## Brinp1 – BMP/retinoic acid-inducible neural-specific protein 1 in Rattus norvegicus

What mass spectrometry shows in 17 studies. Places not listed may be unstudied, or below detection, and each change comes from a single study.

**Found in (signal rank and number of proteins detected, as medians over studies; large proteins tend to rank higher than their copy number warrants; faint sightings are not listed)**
  frontal cortex | #2500 of 5800 (2 studies, 2200 to 2900)
  brain | #1900 of 3000 (4 studies, 1000 to 3800)
  cerebral cortex | #2200 of 3900 (1 study)
  hippocampus | #2500 of 5200 (6 studies, 1800 to 2600)
  testis | #1900 of 2800 (1 study)
  lateral septum | #2400 of 3800 (1 study)
  medial prefrontal cortex | #2700 of 4500 (1 study)
  medial amygdala | #3000 of 4500 (1 study)
  neurointermediate lobe of pituitary | #4000 of 7400 (2 studies, 3700 to 4300)

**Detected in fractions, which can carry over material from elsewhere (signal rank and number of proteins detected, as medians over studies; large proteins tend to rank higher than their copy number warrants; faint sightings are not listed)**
  frontal cortex, synaptosomes | #1800 of 6700 (1 study)

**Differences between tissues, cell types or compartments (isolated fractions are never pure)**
  Rattus norvegicus | testis vs liver, both fresh frozen | 2-fold lower (n=4)